BT_0804 – Putative carbon-nitrogen hydrolase, Bacteroides thetaiotaomicron

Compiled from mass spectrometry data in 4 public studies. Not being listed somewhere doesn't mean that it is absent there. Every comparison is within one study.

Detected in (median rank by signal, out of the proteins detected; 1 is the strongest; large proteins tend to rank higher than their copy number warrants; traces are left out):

cultured cells: rank 850 of 1900 (4 studies, 810 to 1200)
cultured cells (Bacteroides thetaiotaomicron with Agathobacter rectalis): rank 900 of 2000 (1 study)

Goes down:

whole cells of Bacteroides thetaiotaomicron VPI-5482; BT1221 (G6PDH) deletion vs wild type: 2-fold (n=6)
whole cells of Bacteroides thetaiotaomicron VPI-5482; rokA (glucokinase) deletion vs wild type: 2.4-fold (n=5)
whole cells of Bacteroides thetaiotaomicron VPI-5482; rokA deletion in ppGpp0 background vs ppGpp0 alone: 1.9-fold (n=6)